**Plasmodium falciparum PF3D7_1146600, Oocyst rupture protein 1, putative [Q8IHQ2]**

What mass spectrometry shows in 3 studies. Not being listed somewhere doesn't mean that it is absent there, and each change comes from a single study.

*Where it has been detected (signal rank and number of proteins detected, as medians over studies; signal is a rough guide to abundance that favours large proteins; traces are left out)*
asexual blood stage (Plasmodium falciparum with Homo sapiens) | #4000 of 5900 (1 study)

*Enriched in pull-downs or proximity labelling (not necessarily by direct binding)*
PHD2-GFP pull-down vs control beads — GFP-trap pull-downs from nuclear extract of mixed-stage asexual Plasmodium falciparum 3D7 parasites — 13-fold (n=4)
PhIL1-BirA-GFP with biotin vs wild-type 3D7 with biotin — streptavidin pull-downs from Plasmodium falciparum PfPhIL1-BirA-GFP blood-stage parasites vs streptavidin pull-downs from Plasmodium falciparum 3D7 blood-stage parasites — 2.4-fold (n=2)